## CELE_F14F9.4, IBR domain-containing protein, Caenorhabditis elegans [Q9GUC8]

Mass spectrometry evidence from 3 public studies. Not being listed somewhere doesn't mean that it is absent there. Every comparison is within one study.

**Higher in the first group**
- UV-B (60 mJ/cm2, 6 h) vs mock treatment [whole L1 larvae of Caenorhabditis elegans (wild type N2)]: 10x (n=5)
- UV-B (60 mJ/cm2, 6 h) vs mock treatment [whole L1 larvae of Caenorhabditis elegans lin-52(n771) mutants]: 6.4x (n=5)
- day 6 vs day 0, wild type [insoluble protein aggregates from Caenorhabditis elegans]: quantified only in wt D6 (n=3)
- cisplatin (300 ug/ml, 6 h) vs untreated, in sek-1 mutants [1-day-old adult Caenorhabditis elegans sek-1 mutant worms]: 3.9x (n=4)